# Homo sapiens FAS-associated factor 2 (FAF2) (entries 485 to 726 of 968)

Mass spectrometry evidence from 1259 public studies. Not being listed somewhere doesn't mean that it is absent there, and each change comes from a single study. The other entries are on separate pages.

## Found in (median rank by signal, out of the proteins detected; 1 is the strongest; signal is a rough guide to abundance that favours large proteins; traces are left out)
* Tig120 fibroblasts — no. 1400 of 3500 (1 study)
* skin — no. 1600 of 4200 (6 studies, 1200 to 3100)
* KBM-7 cells — no. 2100 of 7500 (1 study)
* mesangial cells — no. 2000 of 6800 (1 study)
* NT2 cells — no. 1900 of 6100 (2 studies, 1300 to 2500)
* MV4-11 cells — no. 1900 of 6300 (6 studies, 1600 to 2700)
* retina — no. 1500 of 4100 (2 studies, 1000 to 2100)
* placental villi — no. 1400 of 3200 (1 study)
* SNU-423 cells — no. 2000 of 6600 (1 study)
* T47D cells — no. 1500 of 3800 (7 studies, 650 to 3500)
* HFF-1 cells — no. 1700 of 4700 (4 studies, 1200 to 2200)
* KG-1 cells — no. 1900 of 6000 (1 study)
* AC16 cells (Homo sapiens with Severe acute respiratory syndrome coronavirus 2) — no. 1600 of 4400 (1 study)
* paraganglioma — no. 1400 of 3500 (1 study)
* UT-7 cells — no. 1900 of 5900 (1 study)
* gingival fibroblasts (Homo sapiens with Human alphaherpesvirus 1) — no. 1800 of 5200 (1 study)
* liver metastasis — no. 2000 of 7000 (1 study)
* HFF-1 cells (Homo sapiens with Monkeypox virus) — no. 1300 of 3000 (1 study)
* SK-N-SH cells (Homo sapiens with Severe acute respiratory syndrome coronavirus 2) — no. 1700 of 4600 (1 study)
* OCI-AML5 cells — no. 1900 of 5900 (1 study)
* hepatocyte spheroids — no. 1400 of 3200 (3 studies, 1300 to 1500)
* prostate tumor xenograft — no. 950 of 1500 (1 study)
* endometrium — no. 1500 of 4000 (1 study)
* pheochromocytoma cells — no. 1500 of 3600 (1 study)
* entorhinal cortex — no. 1700 of 4800 (1 study)
* patient-derived glioblastoma cells — no. 1600 of 4100 (1 study)
* WI-38 cells — no. 1200 of 2500 (1 study)
* 3D bone model — no. 1400 of 3300 (1 study)
* MEL202 R625G-DEG cells — no. 2200 of 7900 (1 study)
* THP-1 cells — no. 1700 of 4400 (19 studies, middle half 1200 to 1900)
* T-ALL cells — no. 1700 of 4800 (2 studies, 530 to 2900)
* H1975 cells — no. 1400 of 3000 (1 study)
* monocyte-derived mature dendritic cells — no. 1600 of 3900 (1 study)
* CD8+ CAR-T cells — no. 2000 of 6400 (1 study)
* Expi293F cells — no. 1500 of 3400 (1 study)
* NT2-D1 cells — no. 1700 of 4800 (1 study)
* aortic valve — no. 1600 of 3800 (1 study)
* K029A cells — no. 2000 of 6600 (1 study)
* A431/CCKBR cells — no. 1500 of 3500 (1 study)
* SU-DIPGXIII cells — no. 1300 of 2600 (1 study)
* monocyte-derived mature dendritic cells (Homo sapiens with Human alphaherpesvirus 2) — no. 1600 of 3900 (1 study)
* MM.1S cells — no. 1900 of 5600 (8 studies, middle half 1700 to 2400)
* iris — no. 1300 of 2800 (1 study)
* MOLT-4 cells — no. 1900 of 5600 (2 studies, 1700 to 2100)
* pancreatic islets — no. 1800 of 4700 (3 studies, 1300 to 2500)
* lung — no. 1900 of 5300 (6 studies, 990 to 2800)
* WaGa cells (Homo sapiens with Merkel cell polyomavirus) — no. 1700 of 4200 (1 study)
* lung adenocarcinoma cells — no. 2200 of 7100 (2 studies, 910 to 3400)
* blastocyst — no. 2000 of 5800 (1 study)
* MRC-5 cells (Homo sapiens with Simian adenovirus Y25 with Severe acute respiratory syndrome coronavirus 2) — no. 2000 of 5900 (1 study)
* cardiac microtissue — no. 1500 of 3300 (1 study)
* premotor cortex — no. 1600 of 3700 (1 study)
* Caki-2 cells — no. 1500 of 3300 (1 study)
* cultured breast cell line — no. 2200 of 6900 (1 study)
* OPM-2 cells — no. 2300 of 8100 (1 study)
* Jurkat cells — no. 2100 of 6300 (16 studies, middle half 1600 to 2400)
* coronary artery endothelial cells — no. 1600 of 3900 (2 studies, 1200 to 2000)
* OCI-AML2 cells — no. 1900 of 5200 (2 studies, 1600 to 2200)
* Huh-7 Lunet cells — no. 1400 of 2700 (1 study)
* kidney organoids — no. 1600 of 3800 (2 studies, 1300 to 1900)
* tumor pericytes — no. 2000 of 5600 (1 study)
* HepAD38 cells — no. 1700 of 4400 (1 study)
* EOL-1 cells — no. 2000 of 5900 (1 study)
* cerebellum — no. 1600 of 3500 (4 studies, 1100 to 2000)
* liver — no. 1800 of 4800 (17 studies, middle half 1700 to 2200)
* HFFF2 cells — no. 2200 of 6700 (1 study)
* KM12L4a cells — no. 2000 of 5600 (1 study)
* 22Rv1 cells — no. 1900 of 5200 (7 studies, 960 to 2200)
* SUP-T1 cells — no. 1400 of 2700 (2 studies, 1300 to 1500)
* HMEC-1 cells — no. 1500 of 3300 (1 study)
* triple-negative breast cancer cells — no. 1300 of 2300 (1 study)
* urinary bladder — no. 1800 of 4600 (1 study)
* anterior lens capsule — no. 2000 of 5500 (1 study)
* peripheral blood mononuclear cells — no. 2100 of 6100 (4 studies, 1500 to 2300)
* neural stem cell spheroids — no. 1400 of 2600 (1 study)
* brainstem — no. 1700 of 4000 (1 study)
* blood — no. 1600 of 3400 (1 study)
* thyroid gland — no. 1700 of 4100 (2 studies, 1600 to 1800)
* 786-O cells — no. 1300 of 2200 (1 study)
* peripheral blood leukocytes — no. 1700 of 4100 (1 study)
* fibroblasts (Homo sapiens with Human betaherpesvirus 5) — no. 2200 of 6900 (1 study)
* NB4 cells — no. 1900 of 4900 (2 studies, 1700 to 2100)
* Hep3B2.1-7 cells — no. 2200 of 6600 (1 study)
* cholangiocytes — no. 2400 of 7500 (1 study)
* SW48 cells — no. 1600 of 3400 (1 study)
* ARPE-19 cells — no. 2200 of 6600 (2 studies, 1900 to 2500)
* KG-1a cells — no. 2100 of 6000 (1 study)
* IMR-32 cells — no. 1500 of 3200 (1 study)
* Flp-In 293 cells — no. 2400 of 7700 (1 study)
* PL-21 cells — no. 2100 of 5700 (1 study)
* LN-229 cells — no. 1500 of 2900 (1 study)
* dermal lymphatic endothelial cells — no. 1900 of 4600 (1 study)
* metastatic tumor — no. 1300 of 2100 (1 study)
* head and neck squamous cell carcinoma tumor — no. 2600 of 9200 (1 study)
* left ventricle myocardium — no. 1400 of 2700 (2 studies, 1100 to 1800)
* HK-2 cells — no. 1900 of 4600 (2 studies, 1700 to 2100)
* Caki-1 cells — no. 1300 of 2300 (2 studies, 800 to 1800)
* BeWo b30 cells — no. 1800 of 4000 (1 study)
* iPS cells — no. 1700 of 3800 (4 studies, 1500 to 1800)
* colon mucosa — no. 1700 of 3700 (4 studies, 1500 to 2600)
* ovarian carcinoma — no. 1800 of 4400 (1 study)
* adipose-derived stem cells — no. 1500 of 3100 (1 study)
* bone marrow mesenchymal stem cells — no. 2100 of 5500 (2 studies, 1400 to 2800)
* cancer cell lines — no. 2300 of 6900 (2 studies, 1700 to 2900)
* left atrium — no. 2000 of 5300 (1 study)
* bone marrow plasma cells — no. 2000 of 4900 (2 studies, 1200 to 2700)
* Ramos cells — no. 1900 of 4500 (5 studies, 1400 to 2300)
* embryonic stem cells — no. 2400 of 7200 (5 studies, 1500 to 2900)
* SeAx cells — no. 1700 of 3500 (1 study)
* MRC-5 cells — no. 1900 of 4700 (2 studies)
* AGS cells — no. 2000 of 5300 (3 studies, 1700 to 2100)
* brown adipocytes — no. 1600 of 3100 (1 study)
* LN-18 cells — no. 1300 of 2300 (1 study)
* lymphoblastoid cells — no. 1700 of 3600 (2 studies)
* SUIT-2 cells — no. 1400 of 2300 (2 studies, 1300 to 1400)
* CD34+ hematopoietic stem/progenitor cells — no. 2400 of 7000 (1 study)
* bone marrow mesenchymal progenitor cells — no. 1700 of 3500 (1 study)
* SUM159PT cells — no. 2100 of 5600 (5 studies, 1500 to 3500)
* H1944 cells — no. 1500 of 2700 (1 study)
* ReN-derived astrocytes — no. 1400 of 2300 (1 study)
* COR-L24 cells — no. 2700 of 8500 (1 study)
* HFFF-TERT fibroblasts (Homo sapiens with Human betaherpesvirus 5) — no. 2400 of 7000 (2 studies, 1800 to 3000)
* lymphoma cell lines — no. 2800 of 9100 (1 study)
* fibroblasts (Homo sapiens with human cytomegalovirus) — no. 2400 of 6600 (1 study)
* thoracic aorta — no. 2400 of 6800 (1 study)
* diffuse intrinsic pontine glioma cells — no. 1500 of 2600 (1 study)
* macrophages — no. 1800 of 3600 (2 studies, 1700 to 1800)
* stem cell-derived cardiomyocyte aggregates — no. 1800 of 4000 (1 study)
* HEL cells — no. 2200 of 5500 (1 study)
* hepatic progenitor cells — no. 1700 of 3400 (1 study)
* OKF6/TERT1 cells — no. 1900 of 4100 (1 study)
* nasal epithelium ALI culture — no. 1900 of 4300 (1 study)
* ABC-1 cells — no. 1700 of 3300 (1 study)
* olfactory neuroepithelial cells — no. 1600 of 2900 (1 study)
* subcutaneous adipose tissue — no. 2000 of 4800 (2 studies, 1700 to 2400)
* giant cell tumor of bone cells — no. 2500 of 7000 (1 study)
* colorectal adenoma — no. 2100 of 5200 (2 studies)
* high-grade glioma — no. 2000 of 4600 (1 study)
* CD8+ T cell clones — no. 1600 of 2800 (1 study)
* HPDE cells — no. 1500 of 2500 (1 study)
* thyroid — no. 1400 of 2200 (1 study)
* pleura — no. 2200 of 5500 (1 study)
* breast — no. 2400 of 6600 (2 studies, 1800 to 3000)
* MUTZ-3 cells — no. 1900 of 4200 (1 study)
* Kasumi-1 cells — no. 2200 of 5200 (2 studies, 1900 to 2500)
* low-grade serous ovarian carcinoma cell lines — no. 2200 of 5500 (1 study)
* LS174T cells — no. 2100 of 4700 (2 studies)
* nasal epithelium ALI culture (Homo sapiens with Severe acute respiratory syndrome coronavirus 2) — no. 2000 of 4300 (1 study)
* hippocampus — no. 2100 of 4800 (3 studies, 1700 to 2700)
* myocardium — no. 2400 of 6000 (1 study)
* stem cell-derived cerebral organoids — no. 2300 of 5600 (1 study)
* esophageal epithelium — no. 1500 of 2500 (1 study)
* bone marrow stromal stem cells — no. 1900 of 3700 (1 study)
* colorectal tumor — no. 1900 of 3600 (4 studies, 1600 to 2400)
* trophoblast stem cells — no. 2200 of 5200 (2 studies, 1700 to 2800)
* epithelium overlying fibroblastic foci — no. 1500 of 2500 (1 study)
* differentiated neurons — no. 1700 of 3200 (1 study)
* U1 cells (Homo sapiens with Human immunodeficiency virus 1) — no. 2500 of 6400 (1 study)
* blood platelets — no. 1900 of 3700 (2 studies, 1500 to 2200)
* HMy2.C1R cells — no. 2700 of 7700 (1 study)
* thymus — no. 1700 of 3100 (1 study)
* T cells — no. 2100 of 4400 (5 studies, 1200 to 3300)
* small airway — no. 1600 of 2600 (1 study)
* left ventricle — no. 2300 of 5600 (4 studies, 2000 to 3900)
* tumor — no. 2400 of 6200 (1 study)
* monocytes — no. 1800 of 3400 (2 studies, 1700 to 1900)
* amnion — no. 1400 of 2100 (1 study)
* dermal microvascular endothelial cells — no. 2500 of 6700 (2 studies, 1500 to 3600)
* middle temporal gyrus — no. 1800 of 3200 (1 study)
* sensorimotor cortex — no. 1800 of 3200 (1 study)
* HCT-15 cells — no. 2400 of 5900 (2 studies, 1800 to 3000)
* cardiac organoids — no. 2300 of 5200 (2 studies, 2200 to 2400)
* brain organoids (Homo sapiens with Oropouche virus) — no. 2300 of 5200 (1 study)
* HFFF-TERT fibroblasts — no. 2600 of 6900 (2 studies, 2300 to 2900)
* right ventricle myocardium — no. 1600 of 2600 (1 study)
* platelets — no. 1900 of 3600 (2 studies, 1500 to 2200)
* teratoma — no. 1800 of 3400 (1 study)
* CD8+ T cells — no. 1700 of 2800 (2 studies, 1600 to 1800)
* cerebral cortex — no. 2400 of 5500 (4 studies, 1800 to 3600)
* HEL92.1.7 cells — no. 2400 of 5800 (1 study)
* ChiPS4 cells — no. 2000 of 3900 (1 study)
* frontal lobe — no. 1700 of 3000 (1 study)
* tonsil — no. 2300 of 5000 (1 study)
* HaCaT cells (Homo sapiens with Human alphaherpesvirus 1) — no. 2600 of 6600 (1 study)
* HFFF-TERT fibroblasts (Homo sapiens with Vaccinia virus) — no. 2700 of 6900 (2 studies, 2400 to 3000)
* podocytes — no. 1700 of 2900 (1 study)
* U937 cells — no. 2500 of 5800 (5 studies, 2200 to 2900)
* OCI-Ly1 cells — no. 2900 of 7900 (1 study)
* hepatocyte-like cells — no. 1800 of 3300 (1 study)
* HepaRG cells — no. 1600 of 2400 (1 study)
* pelvis — no. 2400 of 5400 (1 study)
* kidney cortex — no. 2600 of 6200 (1 study)
* pelvis bone marrow — no. 2400 of 5500 (1 study)
* monocytes (Homo sapiens with Zika virus) — no. 1700 of 2800 (1 study)
* epidermis of skin equivalent — no. 2000 of 3700 (1 study)
* MD55A3 cells — no. 2900 of 7700 (1 study)
* ECRF24 cells — no. 1900 of 3300 (1 study)
* kidney tubulointerstitium — no. 2700 of 6800 (1 study)
* dental pulp stem cells — no. 2200 of 4400 (1 study)
* olfactory bulb — no. 1800 of 3000 (2 studies, 1800 to 1900)
* iPSC-derived astrocytes (Homo sapiens with JC polyomavirus) — no. 2900 of 7600 (1 study)
* C3A cells — no. 2000 of 3400 (1 study)
* KMS-34 cells — no. 2300 of 4700 (1 study)
* right atrial appendage — no. 2100 of 3900 (1 study)
* oral squamous cell carcinoma — no. 2300 of 4600 (1 study)
* pancreatic cancer cell lines — no. 2000 of 3500 (1 study)
* luminal progenitor cells — no. 2600 of 5800 (1 study)
* glioblastoma tumor — no. 1900 of 3100 (1 study)
* KARPAS-45 cells — no. 2000 of 3400 (1 study)
* RERF-LC-KJ cells — no. 2000 of 3300 (1 study)
* EA.hy926 cells — no. 3100 of 7900 (2 studies, 3000 to 3100)
* RPE1 cells — no. 2500 of 5100 (2 studies)
* low-density neutrophils — no. 2000 of 3200 (1 study)
* vertebra — no. 2600 of 5700 (1 study)
* P12-ICHIKAWA cells — no. 2000 of 3300 (1 study)
* osteoblasts — no. 3000 of 7100 (1 study)
* choroid plexus organoids — no. 2800 of 6300 (1 study)
* white matter — no. 2600 of 5200 (2 studies, 2300 to 3000)
* THP-1 cells (Homo sapiens with Mycobacterium marinum) — no. 2000 of 3100 (1 study)
* soleus muscle — no. 2500 of 4700 (2 studies, 2300 to 2700)
* imBMEP-A cells — no. 2200 of 3500 (1 study)
* osteosarcoma cells — no. 3100 of 7100 (1 study)
* memory T cells — no. 2700 of 5500 (1 study)
* SET-2 cells — no. 2900 of 5900 (1 study)
* kidney — no. 2400 of 4200 (4 studies, 2000 to 2600)
* cartilage chondrocytes — no. 2100 of 3100 (1 study)
* frontal cortex — no. 2700 of 5100 (2 studies, 1500 to 3900)
* ACHN cells — no. 2200 of 3400 (1 study)
* blood neutrophils — no. 2400 of 4100 (5 studies, 2200 to 2800)
* skeletal muscle — no. 2500 of 4400 (2 studies, 2500 to 2600)
* colon — no. 2600 of 4600 (4 studies, 2100 to 3100)
* heart — no. 2500 of 4300 (2 studies, 2100 to 2900)
* parietal cortex — no. 2300 of 3700 (1 study)
* naive T cells — no. 2800 of 5400 (1 study)
* ileum — no. 2300 of 3500 (1 study)
* right atrium — no. 2800 of 5200 (2 studies, 2000 to 3600)
* iPSC-derived cardiomyocyte differentiation culture — no. 2600 of 4400 (1 study)
* heart left ventricle — no. 3200 of 6800 (2 studies, 2800 to 3600)
* CD3+ T cells — no. 2200 of 3100 (1 study)
* CD4+CCR6+ T cells — no. 2800 of 5000 (1 study)
* MOLT-16 cells — no. 2300 of 3400 (1 study)
* THP-1 macrophages (Homo sapiens with Vaccinia virus) — no. 3400 of 7200 (1 study)